## PLXDC2 (Plexin domain containing 2), Macaca mulatta [F6SH47]

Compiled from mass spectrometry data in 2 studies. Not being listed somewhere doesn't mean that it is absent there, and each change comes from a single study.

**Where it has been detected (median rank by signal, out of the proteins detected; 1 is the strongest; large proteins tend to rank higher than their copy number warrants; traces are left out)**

• cerebrospinal fluid [no. 200 of 750 (1 study)]
• lung [no. 1400 of 6200 (1 study)]
• aortic arch [no. 1800 of 4800 (1 study)]
• uterus [no. 2100 of 4800 (1 study)]
• skin of back [no. 2300 of 5300 (1 study)]
• femoral artery [no. 1800 of 3500 (1 study)]
• ovary [no. 2600 of 4400 (1 study)]
• carotid artery [no. 2700 of 4500 (1 study)]
• fallopian tube [no. 3300 of 6400 (1 study)]
• stomach [no. 4000 of 6600 (1 study)]
• kidney [no. 3900 of 5900 (1 study)]
• cecum [no. 4400 of 6500 (1 study)]
• hypothalamus [no. 4200 of 6100 (1 study)]